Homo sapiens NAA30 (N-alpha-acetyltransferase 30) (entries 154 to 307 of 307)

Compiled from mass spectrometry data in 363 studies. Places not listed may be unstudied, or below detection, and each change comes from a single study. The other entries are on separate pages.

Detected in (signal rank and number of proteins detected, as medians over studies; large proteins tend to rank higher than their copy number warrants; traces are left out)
- K029A cells; #4100 of 6600 (1 study)
- osteosarcoma cells; #4200 of 7100 (1 study)
- medulloblastoma tumor; #4600 of 8300 (1 study)
- temporal cortex; #3700 of 5300 (1 study)
- MAST109 cells; #4700 of 8700 (1 study)
- lung endothelial cells; #4700 of 8500 (1 study)
- brain endothelial cells; #4700 of 8500 (1 study)
- KM12C cells; #4200 of 6800 (1 study)
- cardiac endothelial cells; #4600 of 8400 (1 study)
- liver endothelial cells; #4700 of 8400 (1 study)
- HUVEC-CS cells; #3900 of 5900 (1 study)
- giant cell tumor of bone cells; #4300 of 7000 (1 study)
- embryoid bodies; #5000 of 9500 (1 study)
- HT-1080 cells; #4700 of 8500 (2 studies, 3800 to 5700)
- GAMG cells; #4300 of 7000 (2 studies)
- blood outgrowth endothelial cells; #4700 of 8300 (1 study)
- A673 cells; #3900 of 5900 (2 studies, 3700 to 4200)
- neurons; #3900 of 5800 (1 study)
- OVCAR-8 cells; #4000 of 6000 (1 study)
- HaCaT cells; #4900 of 9000 (2 studies, 4400 to 5300)
- breast tumor; #4200 of 6700 (1 study)
- U2OS cells; #4400 of 7400 (9 studies, middle half 3100 to 4900)
- Flp-In 293 cells; #4500 of 7700 (1 study)
- pancreatic islets; #4300 of 6900 (1 study)
- KCNR cells; #4800 of 8700 (1 study)
- MDA-MB-231 cells; #4200 of 6500 (10 studies, middle half 2900 to 5000)
- BE(2)-C cells; #4500 of 7400 (1 study)
- cultured cancer cells; #4700 of 8300 (1 study)
- left ventricle; #4300 of 6700 (2 studies, 4200 to 4400)
- MOLM-13 cells; #4200 of 6600 (2 studies, 2300 to 6200)
- H460 cells; #4200 of 6500 (1 study)
- cardiac organoids; #4200 of 6600 (1 study)
- HUVEC; #4800 of 8500 (3 studies, 3900 to 5600)
- urothelial cells; #4600 of 7500 (1 study)
- medulloblastoma; #4600 of 7700 (2 studies, 4500 to 4700)
- MIA PaCa-2 cells; #4300 of 6800 (5 studies, 3600 to 4800)
- urothelial cells (Homo sapiens with BK polyomavirus); #4600 of 7500 (1 study)
- DKFZ-BT66 cells; #4000 of 5700 (1 study)
- double-positive cells; #4000 of 5800 (1 study)
- retinal pigment epithelium; #4500 of 7100 (1 study)
- K562 cells; #4500 of 7300 (7 studies, 2200 to 5800)
- iPSC-derived neuronal cells; #4600 of 7600 (1 study)
- foreskin fibroblasts; #5000 of 9000 (1 study)
- RCC4 cells; #4200 of 6300 (1 study)
- VCaP cells; #4500 of 7100 (1 study)
- MCF7 and T47D cells; #4600 of 7400 (1 study)
- Caco-2 cells (Homo sapiens with Severe acute respiratory syndrome coronavirus 2); #4600 of 7400 (1 study)
- TEX cells; #4400 of 6800 (1 study)
- embryonic stem cells; #4800 of 8100 (4 studies, 3500 to 5200)
- MOLT-4 cells; #4200 of 6100 (1 study)
- osteoblasts; #4600 of 7100 (1 study)
- U937 cells; #4600 of 7300 (1 study)
- neural progenitor cells; #4600 of 7300 (3 studies, 3600 to 4700)
- SH-SY5Y cells; #5100 of 8700 (7 studies, 3900 to 6100)
- exocrine pancreas; #4500 of 6700 (1 study)
- cancer-associated fibroblasts; #4500 of 6700 (2 studies, 4300 to 4700)
- NALM-6 cells; #5000 of 8100 (1 study)
- MCF10A cells; #4700 of 7400 (3 studies, 3900 to 5400)
- mobilized peripheral blood CD34+ cells; #5000 of 8300 (1 study)
- LP-1 cells; #5000 of 8100 (1 study)
- SW620 cells; #4600 of 6800 (3 studies, 3600 to 5400)
- BJ-5ta cells; #4400 of 6400 (1 study)
- MFM223 and MDA-MB-231 cells; #4600 of 6900 (1 study)
- D283 Med cells; #5500 of 9600 (1 study)
- endothelial colony forming cells; #5100 of 8300 (1 study)
- microglia; #4800 of 7200 (1 study)
- A431 cells; #5000 of 8000 (2 studies, 4800 to 5300)
- PANC-1 cells; #5100 of 8200 (2 studies, 4800 to 5400)
- OPM-2 cells; #5100 of 8100 (1 study)
- A-498 cells; #4900 of 7400 (1 study)
- lung; #5700 of 9800 (2 studies, 4400 to 6900)
- Huh7 cells (Homo sapiens with MERS coronavirus); #4700 of 6900 (1 study)
- Calu-3 cells (Homo sapiens with Severe acute respiratory syndrome coronavirus 2); #4900 of 7400 (3 studies, 4300 to 5100)
- colorectal tumor; #5800 of 10000 (1 study)
- renal proximal tubular epithelial cells; #5000 of 7500 (1 study)
- renal proximal tubular epithelial cells (Homo sapiens with BK polyomavirus); #5000 of 7500 (1 study)
- 1BR3-hTERT cells; #5000 of 7400 (1 study)
- HT-29 cells; #5600 of 9100 (3 studies, 4800 to 6200)
- Merkel cell carcinoma xenograft tumor (Homo sapiens with Mus musculus); #6100 of 11000 (1 study)
- iPSC-derived neural cells; #5400 of 8300 (1 study)
- ARPE-19 cells; #5400 of 8300 (1 study)
- prefrontal cortex; #5500 of 8500 (1 study)
- leukemic stem/progenitor cells; #5300 of 7800 (1 study)
- lentoid bodies; #5600 of 8700 (1 study)
- MD55A3 cells; #5400 of 7700 (1 study)
- head and neck squamous cell carcinoma tumor; #6000 of 9200 (1 study)
- KYSE-270 cells; #5700 of 8300 (1 study)

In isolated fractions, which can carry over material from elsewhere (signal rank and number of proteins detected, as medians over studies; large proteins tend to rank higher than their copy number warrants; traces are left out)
- IMR-90 cells, insoluble fraction; #2000 of 7300 (1 study)

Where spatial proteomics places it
- ribosome; SGBS adipocytes, CFBE41o- cells
- cytosol, including cytoskeleton; HCC827 cells, NCI-H322 cells

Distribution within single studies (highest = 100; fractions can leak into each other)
- HuH-1 cells 100, SNU-182 cells 76, PLC/PRF/5 cells 72, HuH-6 cells 71, down to Hep3B cells 38
- NCI-H1975 cells 100, NCI-H2030 cells 76, BLM cells 75, MCF7 cells 74, down to A431 cells 36
- SW1990 cells 100, MIA PaCa-2 cells 26, Panc 10.05 cells 15, AsPC-1 cells 11, down to PANC-1 cells 8
- HuH-1 cells 100, SNU-182 cells 75, PLC/PRF/5 cells 72, PH5CM-LTb1 cells 71, down to Hep3B cells 38

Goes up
- DZNep vs vehicle, SARS-CoV-2 infected — human A549-ACE2 cells — 1.5x (n=4)
- DZNep vs vehicle, SARS-CoV infected — primary normal human bronchial epithelial cells (NHBE) grown in culture — 2.2x (n=6)
- SARS-CoV-2 infection (24 h) vs mock — human Calu-3 cells — 1.5x (n=3)
- embryoid body differentiation vs undifferentiated stem cells — embryoid bodies differentiated from human HS980 embryonic stem cells vs human HS980 embryonic stem cells — 1.3x (n=3)
- PSTK knockout vs wild type, both treated with BSO — human HT-1080 cells — 2x (n=5)
- Inflachromene (5 days) vs untreated — proliferative early-passage human IMR90 lung fibroblasts — 1.5x (n=3)
- day 60 vs day 5 of maturation, wild type — human iPSC-derived cardiomyocytes — 6.2x (n=3)
- FGF4 (24 h) vs control — human MCF-7 breast cancer cells — quantified only in FGF4 24 h (n=3)
- day 10 vs day 1 of differentiation, without IGF1 — primary human myotubes differentiated in culture from skeletal muscle myoblasts in serum-free medium — 4.1x (n=4)
- ONECUT2 induction with doxycycline vs uninduced — human NCI-H510 small cell lung cancer cells with doxycycline-inducible ONECUT2 — 1.6x (n=4)
- PC3 prostate cancer cells vs benign RWPE-1 cells, both in MEM — human PC3 prostate cancer cells vs human RWPE-1 benign prostate epithelial cells — 1.6x (n=3)
- MZ1-resistant vs parental — human SUM159 breast cancer cells — 1.5x (n=4)

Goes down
- PeS-9 (4 µM, 48 h) vs DMSO vehicle — human 22Rv1 prostate cancer cells — 1.9x (n=3)
- cortical organoids (IDMA medium) vs undifferentiated iPSCs — 10-week cortical organoids differentiated from human induced pluripotent stem cells vs human induced pluripotent stem cells (UCLiOO017-A-1 line) — 1.5x (n=3)
- cortical organoids (BrainPhys medium) vs undifferentiated iPSCs — 10-week cortical organoids differentiated from human induced pluripotent stem cells vs human induced pluripotent stem cells (UCLiOO017-A-1 line) — 3.3x (n=3)
- YRDC knockdown vs control knockdown, both in high threonine medium — human GSC456 glioblastoma stem cells — 1.3x (n=4)
- HNF4A DNA-binding domain deletion vs wild type, at day 9 — hepatic progenitor cells (day 9 of differentiation) derived from human embryonic stem cells — 1.7x (n=4)
- Torin2 (24 h) vs DMSO — human HMC3 microglial cells — 2.2x (n=3)
- day 7 of neuronal differentiation vs undifferentiated iPSCs — human KOLF2.1J iPSCs differentiated into neurons in culture — 2x (n=5)
- day 14 of neuronal differentiation vs undifferentiated iPSCs — human KOLF2.1J iPSCs differentiated into neurons in culture — 1.5x (n=5)
- day 21 of neuronal differentiation vs undifferentiated iPSCs — human KOLF2.1J iPSCs differentiated into neurons in culture — 1.7x (n=5)
- day 28 of neuronal differentiation vs undifferentiated iPSCs — human KOLF2.1J iPSCs differentiated into neurons in culture — 1.7x (n=5)
- basal-out suspension culture vs Matrigel culture, both in differentiation medium for 6 days — human jejunal enteroids derived from adult stem cells — 1.9x (n=4)
- apical-out suspension culture vs Matrigel culture, both in differentiation medium for 6 days — human jejunal enteroids derived from adult stem cells — 1.7x (n=4)
- day 18 vs day 0 of neuronal induction, 3D culture — human ReNcell neural stem cells differentiated into neurons — 1.7x (n=2)
- H2O2 (60 min) vs untreated — chromatin fraction of human U2OS cells — 1.6x (n=4)

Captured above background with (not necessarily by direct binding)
- AMP-Rlig1 pull-down vs bead control, unstressed cells — pull-downs with recombinant AMP-Rlig1 from lysates of human HEK293 Rlig1-knockout cells vs pull-downs with beads alone from lysates of human HEK293 Rlig1-knockout cells — quantified only in AMP-Rlig1 (n=3)
- K57A-Rlig1 pull-down vs bead control, menadione-treated cells — pull-downs with recombinant K57A-Rlig1 from lysates of human HEK293 Rlig1-knockout cells vs pull-downs with beads alone from lysates of human HEK293 Rlig1-knockout cells — quantified only in K57A-Rlig1 (n=3)
- TwinStrep-AMPK alpha1 pull-down vs vector control pull-down — Strep affinity pull-downs from human HEK293T cells — 7x (n=3)
- PSMC2-BirA* pull-down vs BirA* alone — streptavidin pull-downs from human HEK293T (Flp-In T-REx 293) cells with tetracycline-induced expression of the biotin ligase BirA*, grown with biotin — 4.9x (n=4)

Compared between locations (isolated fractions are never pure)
- nucleus vs cytosol, resting cells — Homo sapiens CD4+ T cells — 3x lower (n=3)
- membrane/organelle fraction vs cytosol, resting cells — Homo sapiens CD4+ T cells — 2.5x lower (n=3)
- nuclear fraction vs cytoplasmic fraction — Homo sapiens HEK293F cells — 2.2x lower (n=4)

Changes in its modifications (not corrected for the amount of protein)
- K102 acetylation (Q147X3): KANSL2 knockout vs wild type — human JJN3 multiple myeloma cells — 1.5x higher (n=4)
- S134 phosphorylation (Q147X3): okadaic acid vs untreated — human retinal pigment epithelial cells — 1.8x higher (n=3)
- S152 phosphorylation (Q147X3): DYRK1B-SFB overexpression (doxycycline, 36 h) vs DYRK1B control line — human RPE1 epithelial cells — 2.8x higher (n=2)
- S152 phosphorylation (Q147X3): DYRK1A(WT)-SFB overexpression vs parental — human RPE-1 retinal pigment epithelial cells — 6.1x higher (n=4)
- S152 phosphorylation (Q147X3): kinase-dead DYRK1A(K188R)-SFB vs wild-type DYRK1A-SFB overexpression — human RPE-1 retinal pigment epithelial cells — 6.6x lower (n=4)
- S152 phosphorylation (Q147X3): additional 10% serum (10 min) vs untreated — human SU-DHL-4 cells — 1.9x lower (n=4)
- S189 phosphorylation (Q147X3): kinase-dead DYRK1A(K188R)-SFB vs wild-type DYRK1A-SFB overexpression — human RPE-1 retinal pigment epithelial cells — 1.6x lower (n=4)
- S189 phosphorylation (Q147X3): LB-100 (4 µM, 12 h) vs untreated — human SW-480 colorectal adenocarcinoma cells — 2.1x higher (n=4)
- S190 phosphorylation (Q147X3): HBSS starvation (1 h) vs fed DMEM — human A549 cells — 2.1x lower (n=6)
- S190 phosphorylation (Q147X3): 10% serum (10 min) vs untreated — human cardiac myocytes (HCM) in culture — 1.7x higher (n=4)
- S190 phosphorylation (Q147X3): 10% serum (10 min) vs untreated — human HaCaT cells — 6.9x higher (n=4)
- S190 phosphorylation (Q147X3): 10% serum (10 min) vs untreated — human MIA PaCa-2 cells — 1.8x higher (n=4)
- S190 phosphorylation (Q147X3): USP7 inhibitor (2 h) vs untreated — human retinal pigment epithelial cells — 1.6x lower (n=3)
- S190 phosphorylation (Q147X3): USP7 inhibitor (4 h) vs untreated — human retinal pigment epithelial cells — 1.6x lower (n=2)
- S190 phosphorylation (Q147X3): kinase-dead DYRK1A(K188R)-SFB vs wild-type DYRK1A-SFB overexpression — human RPE-1 retinal pigment epithelial cells — 1.3x lower (n=4)
- S196 phosphorylation (Q147X3): cisplatin for 24 h vs untreated, V5-CT45 cells — human OVCAR5 ovarian cancer cells — 3.9x lower (n=4)
- S199 phosphorylation (Q147X3): hypoxia and glucose deprivation vs normoxia and glucose-replete — human 5637 bladder cancer cells — 2.3x lower (n=3)
- S199 phosphorylation (Q147X3): 30 min anti-IgM stimulation vs unstimulated, both with DMSO solvent — human BL-2 Burkitt lymphoma cells — 1.7x higher (n=2)
- S199 phosphorylation (Q147X3): MRTX1257 (24 h) vs DMSO — human NCI-H358 lung cancer cells — 2x lower (n=4)
- S199 phosphorylation (Q147X3): monkeypox virus infection (24 h) vs mock — human foreskin fibroblast HFF-1 cells — quantified only in MPXV 24 h (n=5)
- S199 phosphorylation (Q147X3): MRTX1257 (24 h) vs DMSO — human MIA PaCa-2 pancreatic cancer cells — 1.5x lower (n=4)
- S199 phosphorylation (Q147X3): MRTX1257 (24 h) vs DMSO — human SW837 colorectal cancer cells — 1.3x lower (n=4)
- S55 phosphorylation (Q147X3): activation for 6 h vs unstimulated — human Jurkat T cells — 2x lower (n=3)
- S89 phosphorylation (Q147X3): 10% serum (10 min) vs untreated — human cardiac myocytes (HCM) in culture — 3.6x lower (n=4)
- S89 phosphorylation (Q147X3): 10% serum (10 min) vs untreated — human ML-1 cells — 2.9x lower (n=4)
- T117 phosphorylation (Q147X3): Salmonella infection (30 min) vs uninfected — human HCT116 cells — 2x lower (n=3)
- T117 phosphorylation (Q147X3): Salmonella infection (2 h) vs uninfected — human HCT116 cells — 3.5x lower (n=3)